# APZ42_031428 (Programmed cell death protein 6), Daphnia magna

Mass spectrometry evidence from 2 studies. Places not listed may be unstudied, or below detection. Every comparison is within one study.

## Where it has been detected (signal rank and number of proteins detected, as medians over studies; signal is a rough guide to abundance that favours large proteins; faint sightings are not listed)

- whole body [no. 1200 of 4400 (1 study)]
- whole organism [no. 1000 of 2300 (1 study)]
- gut [no. 1900 of 5000 (1 study)]